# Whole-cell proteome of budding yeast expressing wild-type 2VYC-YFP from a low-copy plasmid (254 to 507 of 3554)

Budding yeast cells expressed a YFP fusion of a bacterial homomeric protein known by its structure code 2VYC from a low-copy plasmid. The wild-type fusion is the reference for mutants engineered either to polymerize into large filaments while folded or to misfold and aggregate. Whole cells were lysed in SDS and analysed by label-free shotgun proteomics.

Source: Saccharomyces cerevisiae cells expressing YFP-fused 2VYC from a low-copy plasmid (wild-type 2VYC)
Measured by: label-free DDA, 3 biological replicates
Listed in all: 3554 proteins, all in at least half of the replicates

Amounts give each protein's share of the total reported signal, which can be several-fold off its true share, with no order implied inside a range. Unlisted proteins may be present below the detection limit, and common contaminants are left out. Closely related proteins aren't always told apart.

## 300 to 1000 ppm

AAH1
ABF2
ABP1
ACO1
ADE1
ADE16
ADE17
ADE2
AIM9
ALD4
ALD5
ALO1
ARA1
ARB1
ARC1
ARG1
ARG5,6
ARG7
ARO2
ARO4
ARP3
ASN1
ASN2
ATP4
BBC1
BMH1
CAM1
CBR1
CCT3
CCT4
CCT5
CCT6
CDC3
CDC33
CDC37
CHA1
CKA2
CRM1
CRN1
CSE1
CUB1
DBP2
DBP5
DED81
DHH1
DPH5
DPM1
DUG1
DUR1,2
DYS1
ECM29
EDE1
EIS1
EMI2
ERG6
ERG9
EXG1
FAA1
FES1
FRD1
FRS2
FSH1
FUM1
FUN12
GCD11
GCN20
GCV3
GDI1
GFA1
GLC7
GLN1
GPD2
GPH1
GRE3
GRX1
HCR1
HEM15
HIS1
HIS4
HIS7
HMF1
HNT1
HRI1
HSP12
HSP78
HSP82
HTS1
HXK1
IDH1
IDI1
IKI3
IMD3
KAP95
KES1
KGD1
KTR1
LAP3
LAT1
LEU4
LPD1
LSC1
LSC2
LYS12
LYS9
MDH3
MDN1
MGE1
MIS1
MLC1
MNP1
MRP8
MVD1
MYO2
NAP1
NCL1
NCP1
NHP2
NOP58
NPL3
NPT1
NUM1
OST1
OXP1
PAA1
PAN5
PDB1
PEP4
PGM2
PHB1
PHB2
POB3
PRE9
PRP43
PRT1
PRX1
PSE1
PST2
PUP2
PYP1
RAD23
RLI1
RNA1
RNR1
RNR2
RPA190
RPB2
RPC40
RPL15A
RPL17B
RPL19A
RPL26A
RPL36B
RPL37A
RPL43A
RPL6B
RPN11
RPN12
RPN5
RPN7
RPN9
RPO21
RPP2A
RPP2B
RPS15
RPS21B
RPS28B
RPT1
RPT2
RPT3
RPT5
RPT6
RRP12
RSP5
RVB1
RVB2
RVS161
SAC1
SAM1
SBP1
SCL1
SCS2
SEC13
SEC14
SEC16
SEC18
SEC24
SEC26
SEC27
SEC31
SEC7
SER1
SFB3
SFM1
SHB17
SHM1
SLA2
SMT3
SNU13
SOL3
SPA2
SPE3
SPF1
SPT16
SPT5
SPT6
SRP1
SRV2
SSS1
SUI2
SUI3
SUP35
SXM1
TCB3
TDH2
THI21
THS1
TIF3
TIF34
TIF5
TOM40
TOM70
TPS1
TRP2
TRP3
TRR1
TSL1
TUB2
URA5
URA7
URB1
USO1
UTP10
VMA13
VMA6
VPH1
VTC2
WRS1
XRN1
YGR130C
YHB1
YIP3
YKT6
YLR179C
YMR099C
YNK1
YOL098C
YPL225W
YPR1
YRA1
YRB1
ZPR1
ZPS1
ZUO1
ZWF1